NHSL3 – NHS-like protein 3, Homo sapiens (entries 1 to 290 of 580)

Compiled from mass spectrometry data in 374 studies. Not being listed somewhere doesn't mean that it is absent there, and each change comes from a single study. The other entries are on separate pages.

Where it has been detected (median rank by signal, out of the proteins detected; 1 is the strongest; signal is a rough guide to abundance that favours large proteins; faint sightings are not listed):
- mammary xenograft tumor (Homo sapiens with Mus musculus): no. 680 of 8100 (1 study)
- HPAC cells: no. 1000 of 6100 (1 study)
- BT-20 cells: no. 1500 of 8100 (1 study)
- iPSC-derived retinal pigment epithelium: no. 1500 of 7600 (1 study)
- LNCaP AI cells: no. 1400 of 6700 (1 study)
- colon goblet cells: no. 1400 of 6800 (1 study)
- PSN1 cells: no. 1700 of 8900 (1 study)
- urothelial cells (Homo sapiens with BK polyomavirus): no. 1600 of 7500 (1 study)
- adrenal gland: no. 1500 of 6900 (2 studies, 1400 to 1600)
- bronchial epithelial cells (Homo sapiens with Severe acute respiratory syndrome coronavirus 2): no. 1400 of 5400 (1 study)
- bronchial epithelial cells (Homo sapiens with Severe acute respiratory syndrome-related coronavirus): no. 1400 of 5400 (1 study)
- epidermis: no. 970 of 2400 (2 studies, 620 to 1300)
- T-REx-293 cells: no. 1900 of 8900 (1 study)
- urothelial cells: no. 1800 of 7500 (1 study)
- keratinocytes: no. 1300 of 4000 (2 studies, 660 to 2000)
- KURAMOCHI cells: no. 1500 of 5100 (1 study)
- colon organoids: no. 1500 of 5400 (2 studies, 1300 to 1800)
- MDA-MB-468 cells: no. 1700 of 6200 (4 studies, 1400 to 1900)
- HT-29 cells: no. 2000 of 9100 (3 studies, 790 to 2800)
- EBC-1 cells: no. 1800 of 7100 (1 study)
- intestinal organoid monolayers (Homo sapiens with microbial community): no. 1700 of 6300 (1 study)
- IMR-90 cells: no. 2000 of 8500 (1 study)
- KM12 cells: no. 1800 of 6700 (1 study)
- ARPE-19 cells: no. 2000 of 8300 (1 study)
- pancreatic cancer cell lines: no. 1400 of 3500 (1 study)
- BxPC-3 cells: no. 1400 of 3400 (2 studies)
- bronchial epithelial cells: no. 1600 of 4600 (2 studies, 1400 to 1800)
- enteroids: no. 1900 of 6300 (1 study)
- nasal epithelium ALI culture: no. 1600 of 4300 (1 study)
- SKOV3-IP1 cells: no. 1900 of 6300 (1 study)
- NCI-H1568 cells: no. 2100 of 7200 (1 study)
- trophectoderm-like cells: no. 2300 of 8600 (1 study)
- prostate cancer cells: no. 2400 of 9600 (1 study)
- OECM-1 cells: no. 2000 of 6700 (1 study)
- N/TERT-1 keratinocytes: no. 2100 of 6900 (1 study)
- AsPC-1 cells: no. 1900 of 5300 (2 studies, 1800 to 1900)
- LS180 cells: no. 2600 of 11000 (1 study)
- LNCaP cells: no. 2000 of 6300 (4 studies, 1000 to 4600)
- SU.86.86 cells: no. 2300 of 7900 (1 study)
- cultured breast cell line: no. 2200 of 6900 (1 study)
- OVCAR-3 cells: no. 2200 of 7300 (3 studies, 1200 to 2700)
- nasal epithelium ALI culture (Homo sapiens with Severe acute respiratory syndrome coronavirus 2): no. 1700 of 4300 (1 study)
- Capan-2 cells: no. 1800 of 4900 (1 study)
- skin organoid epidermis: no. 2200 of 7100 (1 study)
- ABC-1 cells: no. 1500 of 3300 (1 study)
- jejunal enteroids: no. 2200 of 6700 (1 study)
- SK-BR-3 cells: no. 2000 of 5700 (2 studies, 1800 to 2300)
- iPSC-derived astrocytes: no. 2300 of 6900 (2 studies, 1700 to 2900)
- glioma stem cells: no. 2300 of 7000 (1 study)
- gastric cancer cell lines: no. 2400 of 7500 (1 study)
- pancreas: no. 2000 of 5400 (2 studies, 1700 to 2400)
- Panc 10.05 cells: no. 2100 of 5500 (1 study)
- Hep3B2.1-7 cells: no. 2300 of 6600 (1 study)
- MCF7 and T47D cells: no. 2400 of 7400 (1 study)
- pancreatic stroma: no. 2100 of 5300 (1 study)
- H441 cells: no. 2600 of 7700 (2 studies, 2400 to 2800)
- MCF10A cells: no. 2500 of 7200 (5 studies, 1500 to 2900)
- lung: no. 2800 of 8800 (3 studies, 2500 to 4800)
- kidney tubular epithelial cells: no. 2800 of 9200 (1 study)
- colorectal adenoma: no. 2200 of 5200 (2 studies, 2100 to 2200)
- KYSE-270 cells: no. 2800 of 8300 (1 study)
- EGI-1 cells: no. 2400 of 5800 (1 study)
- Calu-3 cells (Homo sapiens with Severe acute respiratory syndrome coronavirus 2): no. 2700 of 7400 (4 studies, 2500 to 3100)
- RERF-LC-KJ cells: no. 1800 of 3300 (1 study)
- renal proximal tubular epithelial cells: no. 2700 of 7500 (1 study)
- LM3 cells: no. 2300 of 5300 (1 study)
- PEO1 cells: no. 2500 of 6300 (1 study)
- A-498 cells: no. 2700 of 7400 (1 study)
- NIH:OVCAR-3 cells: no. 2200 of 4900 (1 study)
- skin: no. 2300 of 5300 (2 studies, 1800 to 2800)
- D283 Med cells: no. 3100 of 9600 (1 study)
- MKN45 cells: no. 1600 of 2400 (1 study)
- NUGC-4 cells: no. 1500 of 2300 (1 study)
- NUGC cells: no. 1500 of 2200 (1 study)
- HaCaT cells: no. 2400 of 5800 (5 studies, 1100 to 3100)
- Ishikawa cells: no. 2300 of 5400 (2 studies, 2200 to 2500)
- intestine: no. 1500 of 2200 (1 study)
- RCC4 cells: no. 2600 of 6300 (1 study)
- renal proximal tubular epithelial cells (Homo sapiens with BK polyomavirus): no. 2800 of 7500 (1 study)
- urothelial tumoroids: no. 2000 of 3800 (1 study)
- epidermis of skin equivalent: no. 2000 of 3700 (1 study)
- SK-OV-3 cells: no. 2000 of 3900 (5 studies, 1200 to 3100)
- HFE145 cells: no. 1600 of 2400 (1 study)
- A431 cells: no. 2900 of 8000 (2 studies, 2100 to 3700)
- Calu-3 cells: no. 2800 of 7400 (2 studies, 2500 to 3200)
- alveolar type 2 epithelial cells: no. 1700 of 2600 (1 study)
- SNU-423 cells: no. 2700 of 6600 (1 study)
- prostate tumor orthograft (Homo sapiens with Mus musculus): no. 1700 of 2700 (1 study)
- KM12SM cells: no. 2700 of 6700 (1 study)
- intestinal epithelial cell monolayers: no. 2500 of 5500 (1 study)
- esophagus: no. 2300 of 4600 (4 studies, 1400 to 2400)
- jejunal enterocytes: no. 2600 of 6200 (1 study)
- cancer cell lines: no. 2700 of 6600 (1 study)
- transplanted colon organoids: no. 2300 of 4700 (1 study)
- GP2d cells: no. 2700 of 6200 (1 study)
- KGN cells: no. 2300 of 4600 (2 studies, 1700 to 2800)
- RPTEC/TERT1 cells: no. 2100 of 4000 (1 study)
- colorectal cancer organoids: no. 2700 of 6200 (1 study)
- CaOV3 cells: no. 2400 of 5000 (1 study)
- germinal vesicle oocytes: no. 2700 of 6000 (1 study)
- Caco-2 cells: no. 2700 of 6300 (2 studies, 1700 to 3700)
- luminal progenitor cells: no. 2600 of 5800 (1 study)
- KM12C cells: no. 2900 of 6800 (1 study)
- MCF-7 cells: no. 3000 of 7000 (14 studies, middle half 2700 to 3500)
- urothelial tumor cells: no. 2100 of 3700 (1 study)
- kidney tubules: no. 2500 of 5000 (1 study)
- head and neck squamous cell carcinoma tumor: no. 3400 of 9200 (1 study)
- breast: no. 2700 of 5900 (1 study)
- A549-ACE2 cells (Homo sapiens with Severe acute respiratory syndrome-related coronavirus): no. 2700 of 5700 (1 study)
- breast tumor: no. 2500 of 4900 (3 studies, 2200 to 3000)
- induced hepatocytes: no. 2800 of 5900 (1 study)
- GAMG cells: no. 3000 of 7000 (2 studies, 2900 to 3200)
- embryoid bodies: no. 3600 of 9500 (1 study)
- Caco-2 cells (Homo sapiens with Severe acute respiratory syndrome coronavirus 2): no. 2900 of 6300 (2 studies, 2100 to 3600)
- tumor: no. 2900 of 6200 (1 study)
- SCaBER cells: no. 2700 of 5400 (1 study)
- Huh7 cells (Homo sapiens with SARS coronavirus): no. 3000 of 6500 (1 study)
- SCC13 cells: no. 2500 of 4400 (1 study)
- A549 cells (Homo sapiens with Simian adenovirus Y25 with Severe acute respiratory syndrome coronavirus 2): no. 3000 of 6400 (1 study)
- HPAF-II cells: no. 2600 of 4900 (1 study)
- prostate cancer organoids: no. 3100 of 7100 (1 study)
- exocrine pancreas parenchyma: no. 2900 of 5900 (1 study)
- colon: no. 2600 of 4600 (4 studies, 2100 to 3400)
- DLD-1 cells: no. 3400 of 7800 (4 studies, 1700 to 5100)
- NCI-H292 cells: no. 3000 of 6000 (1 study)
- ovarian tumor: no. 3500 of 8100 (2 studies, 2400 to 4600)
- low-grade serous ovarian carcinoma cell lines: no. 2900 of 5500 (1 study)
- MDA-MB-231-LM2 cells: no. 2900 of 5600 (1 study)
- HBEC3-KT cells: no. 2600 of 4600 (1 study)
- organotypic epidermis: no. 3200 of 6700 (1 study)
- OE33 cells: no. 2900 of 5500 (1 study)
- HaCaT cells (Homo sapiens with Human alphaherpesvirus 1): no. 2900 of 5800 (1 study)
- OKF6/TERT1 cells: no. 2500 of 4100 (1 study)
- LPS141 cells: no. 3200 of 6600 (1 study)
- SNU-C5 cells (Homo sapiens with Escherichia coli): no. 3800 of 9100 (1 study)
- fibroblasts (Homo sapiens with Murine respirovirus): no. 3400 of 7300 (1 study)
- fibroblasts: no. 3400 of 7300 (1 study)
- U2OS cells: no. 3400 of 7000 (10 studies, middle half 2900 to 3700)
- ERα-CALUX cells: no. 2800 of 4700 (1 study)
- hTERT RPE-1 cells: no. 3600 of 7800 (2 studies, 3200 to 3900)
- OVSAHO cells: no. 2900 of 5000 (1 study)
- A549-ACE2 cells: no. 3100 of 6000 (2 studies, 2500 to 3800)
- colorectal tumor: no. 4100 of 10000 (1 study)
- iPSC-derived cardiomyocytes: no. 4300 of 11000 (1 study)
- T47D cells: no. 3100 of 5700 (4 studies, 2200 to 3300)
- colon mucosa: no. 2700 of 4200 (1 study)
- LX-2 cells: no. 3500 of 7300 (2 studies, 3300 to 3800)
- A549-hACE2 cells: no. 3400 of 6700 (1 study)
- SUM159PT cells: no. 3300 of 6400 (3 studies, 2500 to 3900)
- metastatic pancreatic ductal adenocarcinoma tumor: no. 3500 of 7000 (1 study)
- A549-hACE2 cells (Homo sapiens with Severe acute respiratory syndrome coronavirus 2): no. 3400 of 6700 (1 study)
- A549-ACE2 cells (Homo sapiens with Severe acute respiratory syndrome coronavirus 2): no. 3200 of 6000 (2 studies, 2800 to 3700)
- COR-L24 cells: no. 3900 of 8500 (1 study)
- SNU-C5 cells: no. 3800 of 8000 (1 study)
- jejunal mucosa: no. 3400 of 6400 (1 study)
- cerebral organoids: no. 3300 of 6100 (1 study)
- HEK293 cells: no. 3800 of 8100 (9 studies, middle half 2600 to 4600)
- JHOC-5 cells: no. 3500 of 6900 (2 studies, 3000 to 4100)
- 1BR3-hTERT cells: no. 3700 of 7400 (1 study)
- HFFF-TERT fibroblasts (Homo sapiens with human cytomegalovirus): no. 3700 of 7300 (1 study)
- SW1990 cells: no. 3600 of 7000 (1 study)
- BT-474 cells: no. 3400 of 6100 (3 studies, 2000 to 4200)
- MDA-MB-231 cells: no. 3600 of 6600 (9 studies, middle half 3400 to 4500)
- induced pluripotent stem cells: no. 3900 of 7800 (9 studies, middle half 3500 to 4900)
- H460 cells: no. 3600 of 6500 (1 study)
- MFM223 and MDA-MB-231 cells: no. 3700 of 6900 (1 study)
- HLE-B3 cells: no. 3000 of 4600 (1 study)
- proximal tubular epithelial cells: no. 3600 of 6400 (1 study)
- A549 cells: no. 3900 of 7400 (11 studies, middle half 3500 to 4400)
- kidney cortex: no. 3600 of 6200 (1 study)
- OV81.2 cells: no. 3900 of 7200 (1 study)
- granulosa cells: no. 3500 of 5700 (1 study)
- DU145 cells: no. 3600 of 6200 (2 studies, 3000 to 4300)
- pancreatic tumor: no. 4200 of 8200 (2 studies, 3100 to 5300)
- BT-549 cells: no. 4000 of 7200 (2 studies, 3400 to 4500)
- Hs 578T cells: no. 3500 of 5600 (2 studies, 3400 to 3600)
- giant cell tumor of bone cells: no. 3900 of 7000 (1 study)
- LS174T cells: no. 3600 of 6000 (1 study)
- Flp-In T-REx 293 cells: no. 4300 of 8300 (1 study)
- RKO cells: no. 4000 of 7000 (1 study)
- choroid plexus organoids: no. 3800 of 6300 (1 study)
- Huh7 cells (Homo sapiens with MERS coronavirus): no. 3900 of 6900 (1 study)
- 22Rv1 cells: no. 3400 of 5100 (1 study)
- valve interstitial cells: no. 4200 of 7600 (1 study)
- HMC3 cells: no. 4300 of 8100 (2 studies)
- endothelial colony forming cells: no. 4400 of 8300 (1 study)
- liver spheroids: no. 3700 of 5900 (1 study)
- HCT116 cells: no. 4100 of 7000 (12 studies, middle half 3600 to 4500)
- VL-17A cells: no. 3800 of 6100 (1 study)
- exocrine pancreas: no. 4000 of 6700 (1 study)
- DAOY cells: no. 4100 of 7000 (1 study)
- NCI-H2030 cells: no. 3900 of 6200 (1 study)
- kidney tubulointerstitium: no. 4100 of 6800 (1 study)
- K029A cells: no. 4000 of 6600 (1 study)
- SW1463 cells: no. 4600 of 8600 (1 study)
- glioblastoma cells: no. 4200 of 7200 (1 study)
- mesenchymal stem cells: no. 4200 of 6900 (2 studies, 3700 to 4700)
- 1321N1 cells: no. 5200 of 11000 (1 study)
- HEK293T cells: no. 4500 of 8100 (7 studies, 1400 to 6600)
- DKFZ-BT40 cells: no. 3800 of 5600 (1 study)
- MD55A3 cells: no. 4400 of 7700 (1 study)
- pancreatic cancer cells: no. 4000 of 6300 (1 study)
- lung tumor: no. 4200 of 6800 (2 studies, 3700 to 4600)
- K562 cells: no. 4200 of 7000 (13 studies, middle half 3400 to 4600)
- A549 cells (Homo sapiens with Influenza B virus): no. 3700 of 5300 (1 study)
- HAP1 cells: no. 4500 of 7900 (4 studies, 2200 to 5700)
- U-87 MG cells: no. 4500 of 7900 (2 studies, 4500 to 4600)
- DKFZ-BT66 cells: no. 3900 of 5700 (1 study)
- skin tumor: no. 4100 of 6500 (1 study)
- Huh7 cells: no. 4400 of 7400 (7 studies, 3500 to 6000)
- OV231 cells: no. 4400 of 7200 (1 study)
- PC-3 cells: no. 4700 of 8300 (2 studies, 4500 to 4900)
- PANC-1 cells: no. 4700 of 8200 (2 studies, 4400 to 5000)
- foreskin fibroblasts: no. 5000 of 9000 (1 study)
- THP-1 macrophages: no. 4500 of 7100 (1 study)
- SaOS-2 cells: no. 4500 of 7000 (1 study)
- SK-MEL-28 cells: no. 5600 of 11000 (1 study)
- bone marrow mesenchymal stem cells: no. 4500 of 7100 (1 study)
- cancer-associated fibroblasts: no. 4300 of 6400 (1 study)
- HepG2 cells: no. 4800 of 7700 (5 studies, 3300 to 5700)
- osteoblasts: no. 4600 of 7100 (1 study)
- THP-1 macrophages (Homo sapiens with Vaccinia virus): no. 4600 of 7200 (1 study)
- pericytes (Homo sapiens with Severe acute respiratory syndrome coronavirus 2): no. 4400 of 6500 (1 study)
- pericytes (Homo sapiens with Human immunodeficiency virus 1 with Severe acute respiratory syndrome coronavirus 2): no. 4400 of 6500 (1 study)
- embryonic stem cells: no. 5300 of 9300 (2 studies, 4400 to 6200)
- patient-derived tumoroids: no. 4500 of 6600 (1 study)
- NCI-H660 cells: no. 5500 of 9500 (1 study)
- LS1034 cells: no. 5000 of 7900 (1 study)
- osteosarcoma cells: no. 4800 of 7100 (1 study)
- placenta barrier model: no. 4800 of 7000 (1 study)
- prefrontal cortex: no. 5300 of 8500 (1 study)
- QBI-293 cells: no. 4800 of 7000 (1 study)
- kidney endothelial cells: no. 5400 of 8500 (1 study)
- TT cells: no. 5400 of 8100 (1 study)
- SW480 cells: no. 5400 of 8000 (2 studies, 4800 to 6000)
- SW620 cells: no. 5400 of 7900 (1 study)
- lung endothelial cells: no. 5700 of 8500 (1 study)
- HEK293 Flp-In cells: no. 5700 of 8400 (1 study)
- cultured cancer cells: no. 5700 of 8300 (1 study)
- A375 cells: no. 6100 of 9000 (1 study)
- Merkel cell carcinoma xenograft tumor (Homo sapiens with Mus musculus): no. 6700 of 11000 (1 study)

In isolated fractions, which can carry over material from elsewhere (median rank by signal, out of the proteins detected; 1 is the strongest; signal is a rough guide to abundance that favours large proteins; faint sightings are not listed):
- seminal plasma, extracellular vesicles: no. 320 of 2200 (1 study)
- PC-3 cells, extracellular vesicles: no. 250 of 1000 (1 study)
- N/TERT keratinocytes, cell surface: no. 610 of 2800 (1 study)
- HEK293T cells, extracellular vesicles: no. 950 of 4200 (1 study)
- glioblastoma cells, mitochondria-associated membranes: no. 1300 of 7500 (1 study)

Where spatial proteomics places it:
- plasma membrane: U2OS cells, THP-1 cells
- actin cytoskeleton: HEK293 cells

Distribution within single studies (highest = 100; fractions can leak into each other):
- esophagus cancer cell lines 100, pancreas cancer cell lines 88, upper aerodigestive tract cancer cell lines 82, stomach cancer cell lines 80, down to haematopoietic and lymphoid cancer cell lines 14
- HCC70 cells 100, HCC1187 cells 77, HCC1937 cells 74, HCC1954 cells 63, down to BT-549 cells 47
- HCC1937 cells 100, MDA-MB-468 cells 76, MDA-MB-453 cells 67, SUM185PE cells 61, down to MDA-MB-231 cells 46
- HT-29 cells 100, induced pluripotent stem cells 24, RKO cells 17
- SU.86.86 cells 100, KYSE-270 cells 67, COR-L24 cells 41, TT cells 14
- CAL-33 cells 100, HEK293T cells 26, SK-N-AS cells 17, Jurkat cells 3
- RPE1 cells 100, U2OS cells 84, HCT116 cells 59, HEK293T cells 43
- HuH-1 cells 100, Hep3B cells 72, HuH-6 cells 66, PLC/PRF/5 cells 53, down to HLF cells 12
- A431 cells 100, MCF7 cells 91, LPS141 cells 55, K562 cells 40, down to SK-MEL-2 cells 9
- HPAC cells 100, AsPC-1 cells 47, Panc 10.05 cells 39, SW1990 cells 14, down to PANC-1 cells 11
- HuH-1 cells 100, Hep3B cells 72, Huh-6 cells 66, PLC/PRF/5 cells 53, down to HLF cells 12
- NCI-H1437 cells culture medium 100, NCI-H1975 cells culture medium 90, NCI-H23 cells culture medium 17
- KURAMOCHI cells 100, NIH:OVCAR-3 cells 57, CaOV3 cells 52, SK-OV-3 cells 50, down to IGROV1 cells 10
- fractions of neural stem cells: nucleus 100, whole 21, cytosol 18
- K562 cells 100, MOLM-16 cells 38, NOMO-1 cells 8
- fractions of MDA-MB-231 cells: large extracellular vesicles 100, small extracellular vesicles 18, motile vesicles 7, blebbisomes 6

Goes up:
- differentiated cells vs stem cells, in differentiated epithelial cells of human colon organoids grown in vitro vs stem cells of human colon organoids grown in vitro: 1.5-fold (n=3)
- neoplastic parenchyma vs histologically healthy acinar parenchyma, in microdissected parenchymal regions of pancreas from pancreatic ductal adenocarcinoma patients: 2.4-fold (n=9)
- TGFB1 (10 ng/mL, 48 h) vs untreated, in human HCCLM3 hepatocellular carcinoma cells: 1.7-fold (n=3)
- ATP5F1B knockout vs wild type, in human HEK293 cells: 1.6-fold (n=3)
- chronic heat stress 39 °C for 4 days vs 37 °C, wild type, in human HEK293T cells: 1.5-fold (n=3)
- chronic heat stress 39 °C for 4 days vs 37 °C, Hsp90β knockout, in human HEK293T cells: 1.6-fold (n=3)
- TSPAN2 overexpression vs CD63 overexpression, in extracellular vesicles from human HEK-293T cells: 3.2-fold (n=3)
- 14 days on 2D polystyrene vs day 0, in CD34-positive hematopoietic stem cells from mobilized peripheral blood of healthy donors, expanded in vitro: 1.9-fold (n=4)
- 14 days on 3D PDMS scaffolds vs day 0, in CD34-positive hematopoietic stem cells from mobilized peripheral blood of healthy donors, expanded in vitro: 2.2-fold (n=4)
- 50 µM mitragynine (24 h) vs DMSO vehicle, in human HT-29 colorectal adenocarcinoma cells: 1.7-fold (n=5)
- induced hepatocytes vs iPSCs, both control, in induced hepatocytes differentiated from human iPSCs in culture vs human induced pluripotent stem cells: 1.9-fold (n=5)
- day 17 of differentiation vs day 0, in human induced pluripotent stem cells differentiated into keratinocytes in culture: 3-fold (n=5)
- passage 0 vs day 17 of differentiation, in human induced pluripotent stem cells differentiated into keratinocytes in culture: 1.8-fold (n=5)
- day 4 of differentiation vs day 0 iPSCs, in human Ff-I01 iPSCs differentiated into hepatocyte-like cells in 2D culture: 1.7-fold (n=2)
- day 7 of differentiation vs day 0 iPSCs, in human Ff-I01 iPSCs differentiated into hepatocyte-like cells in 2D culture: 1.7-fold (n=3)
- day 9 of differentiation vs day 0 iPSCs, in human Ff-I01 iPSCs differentiated into hepatocyte-like cells in 2D culture: 1.7-fold (n=3)
- day 11 of differentiation vs day 0 iPSCs, in human Ff-I01 iPSCs differentiated into hepatocyte-like cells in 2D culture: 2.2-fold (n=3); this study has 3 more such comparisons
- ATP6V1E1 knockdown vs non-targeting control, in lysosomes isolated by Lyso-IP from human K562 CRISPRi cells (total lysosomal extract): 1.9-fold (n=3)
- 10 nM R1881 vs ethanol vehicle, in human LNCaP cells grown in charcoal-stripped serum medium: 1.9-fold (n=3)
- lung tumor vs normal tumor-adjacent tissue, in lung tissue of non-small cell lung cancer patients: 1.6-fold (n=25)
- ruxolitinib vs untreated, both in hypoxia (1% O2), in mitochondria isolated from human MCF-7 cells: 2-fold
- palbociclib (7 days) vs DMSO, in serum-containing medium, in human MDA-MB-231 breast cancer cells: 1.4-fold (n=2)
- M1 polarization (LPS + IFN-gamma) vs M2 polarization (IL-4 + IL-13), in in vitro polarized macrophages derived from blood monocytes of healthy donors: quantified only in M1 macrophages (n=3)
- RMC-7977 (168 h) vs DMSO, in human PANC-1 pancreatic cancer cells: 2.1-fold (n=3)
- 5 uM brequinar (24 h) vs DMSO, in human PaTu-8902 pancreatic cancer cells: 1.3-fold (n=3)
- 500 nM brequinar (7 days) vs DMSO, in human PaTu-8902 pancreatic cancer cells: 1.4-fold (n=3)